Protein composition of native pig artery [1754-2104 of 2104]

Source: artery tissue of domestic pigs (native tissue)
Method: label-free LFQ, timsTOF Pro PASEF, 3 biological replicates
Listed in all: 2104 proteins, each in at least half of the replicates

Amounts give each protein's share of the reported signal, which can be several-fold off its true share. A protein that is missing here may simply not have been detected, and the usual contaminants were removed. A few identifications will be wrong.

1754. GNPDA1 Glucosamine-6-phosphate isomerase  27 ppm
1755. OSGEP Probable tRNA N6-adenosine threonylcarbamoyltransferase  27 ppm
1756. SERPINE1 Plasminogen activator inhibitor 1  27 ppm
1757. CUTA Uncharacterized protein  27 ppm, detected in 2 of 3
1758. A0A5K1VAR5 Receptor protein-tyrosine kinase  27 ppm
1759. CHI3L1 Chitinase-3-like protein 1  27 ppm, detected in 2 of 3
1760. I3L731 Proprotein convertase subtilisin/kexin type 5 isoform PC6B preproprotein-like  27 ppm
1761. RAB8A Uncharacterized protein  27 ppm
1762. S100A12 Protein S100-A12  27 ppm, detected in 2 of 3
1763. A0A5G2QWL4 Interferon-induced transmembrane protein 1  27 ppm, detected in 2 of 3
1764. UBQLN2 Uncharacterized protein  27 ppm
1765. RUFY1 RUN and FYVE domain-containing protein 1 isoform a  27 ppm, detected in 2 of 3
1766. TTC37 Tetratricopeptide repeat protein 37 isoform X1  27 ppm, detected in 2 of 3
1767. T1RUT7 PDZ and LIM domain protein 4 isoform 1  27 ppm
1768. GSTZ1 Maleylacetoacetate isomerase  26 ppm, detected in 2 of 3
1769. PRDX5 Peroxiredoxin-5  26 ppm
1770. ALDH16A1 Uncharacterized protein  26 ppm, detected in 2 of 3
1771. TBL2 WD_REPEATS_REGION domain-containing protein  26 ppm
1772. SLC25A24 Uncharacterized protein  26 ppm
1773. PLCB4 1-phosphatidylinositol 4,5-bisphosphate phosphodiesterase  26 ppm, detected in 2 of 3
1774. A0A5G2RH38 ER membrane protein complex subunit 1  26 ppm
1775. PDK2 Protein-serine/threonine kinase  26 ppm, detected in 2 of 3
1776. ROCK1 Non-specific serine/threonine protein kinase  26 ppm
1777. FPGT Fucokinase domain-containing protein  26 ppm
1778. RPA1 Replication protein A subunit  26 ppm
1779. MTFR1L Uncharacterized protein  26 ppm, detected in 2 of 3
1780. SRSF1 Serine/arginine-rich splicing factor 1  26 ppm
1781. PLXNB2 Sema domain-containing protein  26 ppm
1782. PRKACB cAMP-dependent protein kinase catalytic subunit beta  26 ppm
1783. SEC24C Uncharacterized protein  26 ppm
1784. PDXK Pyridoxal kinase  26 ppm
1785. STIP1 Uncharacterized protein  25 ppm
1786. PXMP2 Uncharacterized protein  25 ppm
1787. DDAH1 Dimethylargininase  25 ppm, detected in 2 of 3
1788. STK38L Serine/threonine kinase 38 like protein  25 ppm
1789. RAB3GAP2 Uncharacterized protein  25 ppm, detected in 2 of 3
1790. POLR2H DNA-directed RNA polymerases I, II, and III subunit RPABC3  25 ppm
1791. IMPDH Inosine-5-monophosphate dehydrogenase  25 ppm
1792. GCDH Glutaryl-CoA dehydrogenase, mitochondrial  25 ppm
1793. HINT2 HIT domain-containing protein  25 ppm
1794. GMPR GMP reductase  25 ppm
1795. GTPBP1 GTP-binding protein 1  25 ppm
1796. UBE2Z Ubiquitin-conjugating enzyme E2 Z  25 ppm
1797. RBBP7 WD_REPEATS_REGION domain-containing protein  25 ppm, detected in 2 of 3
1798. NT5C2 Uncharacterized protein  25 ppm, detected in 2 of 3
1799. TMED3 GOLD domain-containing protein  25 ppm
1800. A0A480WBD6 OCIA domain-containing protein 1 isoform 2  25 ppm, detected in 2 of 3
1801. RER1 Protein RER1  25 ppm
1802. HTRA1 Uncharacterized protein  25 ppm
1803. CPPED1 Uncharacterized protein  25 ppm
1804. SNX7 PX domain-containing protein  25 ppm
1805. CSNK2A2 Protein kinase domain-containing protein  25 ppm
1806. A0A287BBE4 Myb-binding protein 1A isoform 1  25 ppm
1807. CKAP5 Uncharacterized protein  24 ppm
1808. STXBP3 Syntaxin-binding protein 3  24 ppm, detected in 2 of 3
1809. K9IVS2 Dedicator of cytokinesis protein 1 isoform 2  24 ppm
1810. LRRFIP1 Uncharacterized protein  24 ppm, detected in 2 of 3
1811. ARFGAP3 Arf-GAP domain-containing protein  24 ppm
1812. SH3GLB1 Endophilin-B1 isoform 1  24 ppm
1813. A0A5G2QH63 Ubiquitin conjugation factor E4 A isoform 2  24 ppm
1814. ISLR Ig-like domain-containing protein  24 ppm
1815. STK38 Uncharacterized protein  24 ppm
1816. A0A4X1ST87 Conserved oligomeric Golgi complex subunit 6  24 ppm, detected in 2 of 3
1817. SCARB2 Uncharacterized protein  24 ppm
1818. ATG5 Autophagy protein 5  24 ppm, detected in 2 of 3
1819. NUP54 Uncharacterized protein  24 ppm, detected in 2 of 3
1820. IGF2BP2 Uncharacterized protein  24 ppm
1821. CUL5 CULLIN_2 domain-containing protein  24 ppm
1822. APOA4 Apolipoprotein A-IV  24 ppm, detected in 2 of 3
1823. F1S8S9 SEC7 domain-containing protein  24 ppm
1824. SLA-DQA MHC class II antigen  24 ppm
1825. A0A480TDS9 Non-specific serine/threonine protein kinase  23 ppm, detected in 2 of 3
1826. EXOC2 Exocyst complex component 2  23 ppm
1827. ARHGEF7 Rho guanine nucleotide exchange factor 7 isoform e  23 ppm
1828. SESTD1 SEC14 domain and spectrin repeat-containing protein 1 isoform X1  23 ppm
1829. FXR1 Agenet-like domain-containing protein  23 ppm, detected in 2 of 3
1830. B2DD01 ANK_REP_REGION domain-containing protein  23 ppm
1831. TFCP2 Alpha-globin transcription factor CP2 isoform 2  23 ppm
1832. RRAGA Ras-related GTP-binding protein  23 ppm
1833. DNAJC11 J domain-containing protein  23 ppm, detected in 2 of 3
1834. SLA-B MHC class I antigen  23 ppm
1835. NUP98 Nuclear pore complex protein Nup96  23 ppm, detected in 2 of 3
1836. TTC38 Tetratricopeptide repeat protein 38  23 ppm
1837. PBXIP1 Pre-B-cell leukemia transcription factor-interacting protein 1 isoform 1  23 ppm
1838. PDE3A Phosphodiesterase  23 ppm
1839. DNAJC13 J domain-containing protein  22 ppm
1840. CLINT1 Clathrin interactor 1 isoform 1  22 ppm
1841. ADGRL2 Uncharacterized protein  22 ppm, detected in 2 of 3
1842. RTRAF RNA transcription, translation and transport factor protein  22 ppm
1843. LOC100523670 IF rod domain-containing protein  22 ppm, detected in 2 of 3
1844. WASHC5 WASH complex subunit 5  22 ppm
1845. DENND10 UDENN domain-containing protein  22 ppm
1846. CD58 CD58 antigen  22 ppm, detected in 2 of 3
1847. NADK2 NAD kinase 2, mitochondrial  22 ppm
1848. F1RI50 Forkhead box protein K1  22 ppm
1849. ACSL1 AMP-binding domain-containing protein  22 ppm
1850. LOC100515166 IF rod domain-containing protein  22 ppm
1851. A0A4X1VHH1 SWI/SNF-related matrix-associated actin-dependent regulator of chromatin subfamily A member 5  22 ppm
1852. SF3B6 RRM domain-containing protein  22 ppm
1853. GSTK1 DSBA domain-containing protein  22 ppm
1854. TBC1D17 Rab-GAP TBC domain-containing protein  22 ppm
1855. ANO10 Anoctamin  22 ppm
1856. SMU1 Uncharacterized protein  22 ppm, detected in 2 of 3
1857. SETD3 Protein-histidine N-methyltransferase  22 ppm, detected in 2 of 3
1858. SCLY Aminotran_5 domain-containing protein  22 ppm, detected in 2 of 3
1859. A0A287AVA5 Tether containing UBX domain for GLUT4 isoform 1  21 ppm
1860. FKBP3 Peptidylprolyl isomerase  21 ppm
1861. SLC44A1 Uncharacterized protein  21 ppm, detected in 2 of 3
1862. CPQ Carboxypeptidase Q  21 ppm, detected in 2 of 3
1863. ILKAP PPM-type phosphatase domain-containing protein  21 ppm, detected in 2 of 3
1864. GPC6 Uncharacterized protein  21 ppm, detected in 2 of 3
1865. KLHL42 Kelch-like protein 42  21 ppm
1866. ARHGEF1 Uncharacterized protein  21 ppm, detected in 2 of 3
1867. NDUFB4 Complex I-B15  21 ppm
1868. KHDRBS1 Uncharacterized protein  21 ppm
1869. A0A4X1VAH2 Alpha/beta hydrolase domain-containing protein 16A  21 ppm
1870. RABGGTA Geranylgeranyl transferase type-2 subunit alpha  21 ppm
1871. PSME2 Proteasome activator complex subunit 2  21 ppm
1872. EIF2AK2 Uncharacterized protein  21 ppm, detected in 2 of 3
1873. TAB1 PPM-type phosphatase domain-containing protein  21 ppm
1874. SRSF10 RRM domain-containing protein  20 ppm
1875. CD163 Scavenger receptor cysteine-rich type 1 protein M130  20 ppm, detected in 2 of 3
1876. LOC110257935 Matrix-remodeling-associated protein 5  20 ppm, detected in 2 of 3
1877. CPT1B Carnitine O-palmitoyltransferase 1, muscle isoform  20 ppm
1878. PCDH7 Uncharacterized protein  20 ppm
1879. GPD1 Glycerol-3-phosphate dehydrogenase  20 ppm, detected in 2 of 3
1880. GEM GTP-binding protein  20 ppm, detected in 2 of 3
1881. ENOPH1 Uncharacterized protein  20 ppm
1882. RPS12 Small ribosomal subunit protein eS12  20 ppm
1883. EHBP1L1 EH domain-binding protein 1-like protein 1 isoform 1  20 ppm
1884. KARS1 Lysine--tRNA ligase  20 ppm
1885. ARFIP1 AH domain-containing protein  20 ppm, detected in 2 of 3
1886. EXOC3 Exocyst complex component 3  20 ppm, detected in 2 of 3
1887. GEMIN5 WD_REPEATS_REGION domain-containing protein  20 ppm, detected in 2 of 3
1888. NUP155 Uncharacterized protein  20 ppm
1889. LTF Lactotransferrin  20 ppm, detected in 2 of 3
1890. ERC1 Uncharacterized protein  20 ppm
1891. PSMB8 Proteasome subunit beta  20 ppm
1892. LGALS3BP Galectin-3-binding protein  19 ppm, detected in 2 of 3
1893. F1RHN4 Thioredoxin reductase 2  19 ppm, detected in 2 of 3
1894. SRP54 Signal recognition particle 54 kDa protein  19 ppm
1895. NIF3L1 NIF3-like protein 1  19 ppm, detected in 2 of 3
1896. ABHD10 Uncharacterized protein  19 ppm, detected in 2 of 3
1897. NUP153 Uncharacterized protein  19 ppm, detected in 2 of 3
1898. EIF2S2 Uncharacterized protein  19 ppm, detected in 2 of 3
1899. DIP2B Uncharacterized protein  19 ppm, detected in 2 of 3
1900. LSM8 U6 snRNA-associated Sm-like protein LSm8  19 ppm
1901. PTPN23 Tyrosine-protein phosphatase non-receptor type 23  19 ppm, detected in 2 of 3
1902. A0A287AK02 Gonadotropin-releasing hormone receptor  19 ppm
1903. IRAG1 Uncharacterized protein  19 ppm
1904. RTCA RNA 3-terminal phosphate cyclase  19 ppm, detected in 2 of 3
1905. SERPINB6 Serpin family B member 6  18 ppm
1906. RPRD1B Regulation of nuclear pre-mRNA domain-containing protein 1B isoform X1  18 ppm, detected in 2 of 3
1907. PC Pyruvate carboxylase  18 ppm
1908. SKIV2L Superkiller complex protein 2  18 ppm, detected in 2 of 3
1909. SEC11A Signal peptidase complex catalytic subunit SEC11  18 ppm
1910. HNRNPLL Uncharacterized protein  18 ppm, detected in 2 of 3
1911. CRYZ Quinone oxidoreductase  18 ppm, detected in 2 of 3
1912. RALY RRM domain-containing protein  18 ppm, detected in 2 of 3
1913. PI-9 Serine protease inhibitor 9  18 ppm
1914. STAT6 Signal transducer and activator of transcription  18 ppm, detected in 2 of 3
1915. SAE1 ThiF domain-containing protein  18 ppm, detected in 2 of 3
1916. EPS15L1 Epidermal growth factor receptor substrate 15-like 1 isoform 3  18 ppm, detected in 2 of 3
1917. PPP5C Serine/threonine-protein phosphatase  17 ppm
1918. SEPHS1 Selenide, water dikinase  17 ppm
1919. ECPAS Uncharacterized protein  17 ppm, detected in 2 of 3
1920. MOBKL3 Preimplantation protein 3  17 ppm, detected in 2 of 3
1921. FNDC3B Uncharacterized protein  17 ppm, detected in 2 of 3
1922. CD276 Uncharacterized protein  17 ppm
1923. PDIA5 Protein disulfide-isomerase A5  17 ppm, detected in 2 of 3
1924. A0A4X1U6T3 Alpha-2-macroglobulin  17 ppm
1925. THY1 Thy-1 cell surface antigen  17 ppm
1926. AP3D1 AP-3 complex subunit delta  17 ppm, detected in 2 of 3
1927. CMAS CMP-N-acetylneuraminic acid synthase  17 ppm, detected in 2 of 3
1928. SF3A3 Matrin-type domain-containing protein  17 ppm
1929. AP2A2 AP-2 complex subunit alpha  16 ppm, detected in 2 of 3
1930. POGLUT2 CAP10 domain-containing protein  16 ppm
1931. RENBP N-acylglucosamine 2-epimerase  16 ppm, detected in 2 of 3
1932. VBP1 Uncharacterized protein  16 ppm, detected in 2 of 3
1933. GORASP1 GRASP55_65 domain-containing protein  16 ppm, detected in 2 of 3
1934. NUDCD2 CS domain-containing protein  16 ppm
1935. RASL12 Uncharacterized protein  16 ppm, detected in 2 of 3
1936. I3L5Y0 Prolyl 4-hydroxylase subunit alpha-2 isoform X1  16 ppm, detected in 2 of 3
1937. AAMDC Uncharacterized protein  16 ppm, detected in 2 of 3
1938. A0A4X1T7Z8 Tumor susceptibility 101  16 ppm, detected in 2 of 3
1939. IL1RL1 Uncharacterized protein  16 ppm
1940. ALG10 Dol-P-Glc:Glc(2)Man(9)GlcNAc(2)-PP-Dol alpha-1,2-glucosyltransferase  16 ppm, detected in 2 of 3
1941. PSTPIP1 Uncharacterized protein  16 ppm
1942. SLK Non-specific serine/threonine protein kinase  16 ppm
1943. PMPCB Uncharacterized protein  16 ppm
1944. TPR Nucleoprotein TPR  16 ppm, detected in 2 of 3
1945. APIP Methylthioribulose-1-phosphate dehydratase  15 ppm, detected in 2 of 3
1946. DRG2 Developmentally-regulated GTP-binding protein 2  15 ppm
1947. LCLAT1 PlsC domain-containing protein  15 ppm, detected in 2 of 3
1948. TPD52L2 Uncharacterized protein  15 ppm
1949. WDFY1 Uncharacterized protein  15 ppm
1950. RAB34 Ras-related protein Rab-34  15 ppm, detected in 2 of 3
1951. APOB Apolipoprotein B-100  15 ppm, detected in 2 of 3
1952. SRP9 Signal recognition particle 9 kDa protein  15 ppm, detected in 2 of 3
1953. PRXL2B Prostamide/prostaglandin F synthase  15 ppm, detected in 2 of 3
1954. PALMD Palmdelphin  15 ppm, detected in 2 of 3
1955. SCRN2 Secernin-2  15 ppm
1956. PSME1 Proteasome activator complex subunit 1  15 ppm
1957. PPP2R5A Serine/threonine-protein phosphatase 2A 56 kDa regulatory subunit  14 ppm, detected in 2 of 3
1958. RABGAP1 Rab GTPase-activating protein 1 isoform X1  14 ppm, detected in 2 of 3
1959. MCU Calcium uniporter protein  14 ppm, detected in 2 of 3
1960. SNU13 Ribonucloprotein  14 ppm, detected in 2 of 3
1961. SLA-DRB1 MHC class II antigen  14 ppm, detected in 2 of 3
1962. UQCC1 Uncharacterized protein  14 ppm, detected in 2 of 3
1963. VPS16 Vacuolar protein sorting-associated protein 16 homolog  14 ppm
1964. PIP4K2A Phosphatidylinositol 5-phosphate 4-kinase type-2 alpha  14 ppm, detected in 2 of 3
1965. SCYL2 Protein kinase domain-containing protein  14 ppm
1966. HACD3 Very-long-chain (3R)-3-hydroxyacyl-CoA dehydratase  13 ppm
1967. LCP1 Uncharacterized protein  13 ppm
1968. AGFG1 Arf-GAP domain-containing protein  13 ppm
1969. SNRNP40 WD_REPEATS_REGION domain-containing protein  13 ppm, detected in 2 of 3
1970. M3VH93 Neurofibromin  13 ppm, detected in 2 of 3
1971. GPX8 Glutathione peroxidase  13 ppm, detected in 2 of 3
1972. HM13 Minor histocompatibility antigen H13 isoform 3  13 ppm
1973. LDLRAP1 PID domain-containing protein  13 ppm, detected in 2 of 3
1974. PTPN6 Protein-tyrosine-phosphatase  13 ppm
1975. TRIM16 B30.2/SPRY domain-containing protein  12 ppm
1976. A0A4X1TTF0 Dihydrolipoamide acetyltransferase component of pyruvate dehydrogenase complex  12 ppm
1977. LPCAT3 Lysophospholipid acyltransferase 5  12 ppm, detected in 2 of 3
1978. F1S3E8 Protein VAC14 homolog  12 ppm, detected in 2 of 3
1979. PLCG1 1-phosphatidylinositol 4,5-bisphosphate phosphodiesterase gamma  12 ppm, detected in 2 of 3
1980. CHCHD3 MICOS complex subunit MIC19 isoform 2  12 ppm, detected in 2 of 3
1981. A0A5G2R7Z7 Bifunctional polynucleotide phosphatase/kinase  12 ppm, detected in 2 of 3
1982. WDR61 WD repeat-containing protein 61 isoform a  12 ppm, detected in 2 of 3
1983. HSPBP1 Fes1 domain-containing protein  12 ppm, detected in 2 of 3
1984. ARAP1 Uncharacterized protein  12 ppm, detected in 2 of 3
1985. TIA1 Uncharacterized protein  12 ppm, detected in 2 of 3
1986. TBC1D8B TBC1 domain family member 8B isoform a  12 ppm
1987. NUDCD1 NudC domain-containing protein 1  12 ppm, detected in 2 of 3
1988. F1RR45 Carnitine O-acetyltransferase isoform 1  12 ppm, detected in 2 of 3
1989. COX5B Cytochrome c oxidase subunit 5B, mitochondrial  11 ppm
1990. PLOD3 Procollagen-lysine 5-dioxygenase  11 ppm
1991. PRPF31 Pre-mRNA-processing factor 31  11 ppm, detected in 2 of 3
1992. SUGT1 Uncharacterized protein  11 ppm, detected in 2 of 3
1993. LOC100520216 ATP-binding cassette sub-family A member 9 isoform X1  11 ppm, detected in 2 of 3
1994. MCM2 DNA replication licensing factor MCM2  11 ppm, detected in 2 of 3
1995. ACSS1 Propionate--CoA ligase  11 ppm, detected in 2 of 3
1996. HAGH Lactamase_B domain-containing protein  11 ppm, detected in 2 of 3
1997. ECM2 Uncharacterized protein  11 ppm
1998. SETD7 Histone-lysine N-methyltransferase SETD7  11 ppm, detected in 2 of 3
1999. PTPRA Receptor-type tyrosine-protein phosphatase  11 ppm, detected in 2 of 3
2000. MOB1A Uncharacterized protein  11 ppm, detected in 2 of 3
2001. CPE Uncharacterized protein  11 ppm, detected in 2 of 3
2002. A0A5G2QBQ0 Nuclear pore complex protein Nup85  11 ppm, detected in 2 of 3
2003. ATP6V1E1 Uncharacterized protein  11 ppm, detected in 2 of 3
2004. MTOR Serine/threonine-protein kinase mTOR  11 ppm
2005. K9IVK2 E3 SUMO-protein ligase RanBP2 isoform X8  11 ppm, detected in 2 of 3
2006. TMOD3 Uncharacterized protein  11 ppm, detected in 2 of 3
2007. ACE Angiotensin-converting enzyme  11 ppm
2008. C16H5orf51 RAB7A interacting MON1-CCZ1 complex subunit 1  10 ppm, detected in 2 of 3
2009. P4HA1 TPR_REGION domain-containing protein  10 ppm, detected in 2 of 3
2010. AKT3 Uncharacterized protein  10 ppm
2011. PEAK1 Uncharacterized protein  10 ppm, detected in 2 of 3
2012. DHRS7 Dehydrogenase/reductase SDR family member 7 isoform 1  10 ppm
2013. CAAP1 Uncharacterized protein  10 ppm, detected in 2 of 3
2014. AGT Angiotensin 1-10  10 ppm
2015. DCTN3 Dynactin subunit 3  10 ppm, detected in 2 of 3
2016. A0A286ZXT3 Phosphatidylinositol 4-kinase alpha  10 ppm, detected in 2 of 3
2017. FCN2 Ficolin-2  10 ppm, detected in 2 of 3
2018. ADSS2 Adenylosuccinate synthetase isozyme 2  10 ppm, detected in 2 of 3
2019. TRAP1 HATPase_c domain-containing protein  10 ppm
2020. CALU Calumenin  10 ppm, detected in 2 of 3
2021. COX1 Cytochrome c oxidase subunit 1  9.9 ppm, detected in 2 of 3
2022. HSPA12B Uncharacterized protein  9.8 ppm, detected in 2 of 3
2023. DAG1 Dystroglycan 1  9.8 ppm
2024. SLIT3 Uncharacterized protein  9.8 ppm, detected in 2 of 3
2025. ENPP1 Uncharacterized protein  9.8 ppm, detected in 2 of 3
2026. MAP2K6 Protein kinase domain-containing protein  9.7 ppm
2027. SNRPD1 Small nuclear ribonucleoprotein Sm D1  9.7 ppm, detected in 2 of 3
2028. OAS1 2'-5'-oligoadenylate synthase 1  9.5 ppm, detected in 2 of 3
2029. ERH Enhancer of rudimentary homolog  9.5 ppm
2030. SCUBE3 Uncharacterized protein  9.4 ppm, detected in 2 of 3
2031. ANKS1A Uncharacterized protein  9.3 ppm
2032. A0A4X1UKM5 Peptide-N(4)-(N-acetyl-beta-glucosaminyl)asparagine amidase isoform X1-like  9.3 ppm, detected in 2 of 3
2033. PALM2AKAP2 A-kinase anchor protein 2 isoform X1  9.1 ppm, detected in 2 of 3
2034. A0A287B6H6 D-2-hydroxyglutarate dehydrogenase, mitochondrial isoform 1  9 ppm, detected in 2 of 3
2035. ENPP6 Glycerophosphocholine cholinephosphodiesterase ENPP6  9 ppm
2036. AHNAK Uncharacterized protein  8.8 ppm, detected in 2 of 3
2037. A0A480Z346 E3 ubiquitin-protein ligase RNF213 isoform 3  8.6 ppm
2038. LETM1 LETM1 and EF-hand domain-containing protein 1, mitochondrial  8.5 ppm, detected in 2 of 3
2039. SRRT Arsenite-resistance protein 2  8.5 ppm
2040. GRSF1 Uncharacterized protein  8.5 ppm, detected in 2 of 3
2041. OAS2 2-5 oligoadenylate synthase  8.4 ppm
2042. UTRN Utrophin isoform X6  8.3 ppm, detected in 2 of 3
2043. MAP4K4 Uncharacterized protein  8.2 ppm
2044. SUGP2 SURP motif domain-containing protein  8.1 ppm, detected in 2 of 3
2045. A0A4X1TMP1 Integrin beta  8 ppm, detected in 2 of 3
2046. NOP56 Nop domain-containing protein  8 ppm, detected in 2 of 3
2047. PIGK GPI-anchor transamidase  8 ppm
2048. IAH1 SGNH_hydro domain-containing protein  8 ppm, detected in 2 of 3
2049. SYNJ2BP Synaptojanin-2-binding protein  8 ppm, detected in 2 of 3
2050. NXF1 Nuclear RNA export factor 1 isoform 1  8 ppm, detected in 2 of 3
2051. ECH1 Peroxisomal enoyl coenzyme A hydratase 1  7.7 ppm, detected in 2 of 3
2052. CSNK1A1 Casein kinase I isoform alpha  7.7 ppm, detected in 2 of 3
2053. RPTOR WD_REPEATS_REGION domain-containing protein  7.6 ppm, detected in 2 of 3
2054. FER Tyrosine-protein kinase  7.5 ppm, detected in 2 of 3
2055. A0A287BBV4 Phosphatidylinositol-3-phosphate phosphatase  7.4 ppm, detected in 2 of 3
2056. BIN1 Uncharacterized protein  7.3 ppm
2057. A0A5G2QHL1 Cleft lip and palate transmembrane protein 1 isoform 2  7.2 ppm, detected in 2 of 3
2058. AHNAK2 Uncharacterized protein  7.2 ppm, detected in 2 of 3
2059. A0A287AL38 Tripeptidyl-peptidase 2  7.2 ppm, detected in 2 of 3
2060. MTAP S-methyl-5-thioadenosine phosphorylase  7.1 ppm, detected in 2 of 3
2061. HERC4 HECT domain-containing protein  7.1 ppm, detected in 2 of 3
2062. GBA1 Lysosomal acid glucosylceramidase  7.1 ppm
2063. A0A286ZQ12 Coatomer subunit gamma  6.9 ppm, detected in 2 of 3
2064. COL6A5 Uncharacterized protein  6.8 ppm, detected in 2 of 3
2065. ACTN2 Uncharacterized protein  6.8 ppm, detected in 2 of 3
2066. MMUT Methylmalonyl-CoA mutase, mitochondrial  6.7 ppm, detected in 2 of 3
2067. RING1 E3 ubiquitin-protein ligase RING1  6.7 ppm, detected in 2 of 3
2068. SERPINA5 SERPIN domain-containing protein  6.7 ppm, detected in 2 of 3
2069. ACAP2 Uncharacterized protein  6.6 ppm, detected in 2 of 3
2070. SRM PABS domain-containing protein  6.3 ppm, detected in 2 of 3
2071. CISD2 CDGSH iron-sulfur domain-containing protein 2  6.3 ppm, detected in 2 of 3
2072. RPLP2 60S acidic ribosomal protein P2  6.1 ppm, detected in 2 of 3
2073. KRT8 IF rod domain-containing protein  6 ppm, detected in 2 of 3
2074. A0A480V376 Glutamine amidotransferase  5.9 ppm, detected in 2 of 3
2075. SEC61A1 Plug_translocon domain-containing protein  5.9 ppm, detected in 2 of 3
2076. JCHAIN Uncharacterized protein  5.9 ppm, detected in 2 of 3
2077. HDHD2 Haloacid dehalogenase-like hydrolase domain-containing protein 2 isoform X2  5.9 ppm, detected in 2 of 3
2078. TMED4 GOLD domain-containing protein  5.9 ppm, detected in 2 of 3
2079. DEK SAP domain-containing protein  5.8 ppm, detected in 2 of 3
2080. UBE2L3 Ubiquitin-conjugating enzyme E2L 3  5.6 ppm, detected in 2 of 3
2081. TMTC3 Dolichyl-phosphate-mannose--protein mannosyltransferase  5.5 ppm, detected in 2 of 3
2082. PYCR2 Pyrroline-5-carboxylate reductase  5.4 ppm
2083. ALYREF RRM domain-containing protein  5.4 ppm
2084. CAST Calpain inhibitor  5.3 ppm
2085. GLA Alpha-galactosidase  5.2 ppm, detected in 2 of 3
2086. LLGL1 Lethal(2) giant larvae protein homolog 1  5.2 ppm, detected in 2 of 3
2087. SPTB Spectrin beta chain  5 ppm, detected in 2 of 3
2088. PDXDC1 Uncharacterized protein  5 ppm, detected in 2 of 3
2089. F1S3Z9 WD repeat-containing protein 11  4.9 ppm, detected in 2 of 3
2090. DIPK2A PIP49_C domain-containing protein  4.9 ppm, detected in 2 of 3
2091. PTER Parathion hydrolase-related protein  4.8 ppm, detected in 2 of 3
2092. CHD4 DNA helicase  4.4 ppm, detected in 2 of 3
2093. PCK2 Phosphoenolpyruvate carboxykinase (GTP)  4.1 ppm, detected in 2 of 3
2094. SEL1L Fibronectin type-II domain-containing protein  3.6 ppm, detected in 2 of 3
2095. SPARCL1 Kazal-like domain-containing protein  3.6 ppm, detected in 2 of 3
2096. TRAPPC4 Trafficking protein particle complex subunit  3.5 ppm, detected in 2 of 3
2097. HDAC6 UBP-type domain-containing protein  3.4 ppm, detected in 2 of 3
2098. PLIN1 Perilipin  3.2 ppm, detected in 2 of 3
2099. S100A10 Protein S100-A10  3 ppm, detected in 2 of 3
2100. A0A481BAW9 Neuroblastoma-amplified sequence isoform X5  2.7 ppm, detected in 2 of 3
2101. CKAP4 Uncharacterized protein  2.3 ppm
2102. STX12 t-SNARE coiled-coil homology domain-containing protein  2.1 ppm, detected in 2 of 3
2103. CASP7 Caspase-7 isoform X3  1.6 ppm, detected in 2 of 3
2104. ORM1 Alpha-1 acid glycoprotein  0.94 ppm, detected in 2 of 3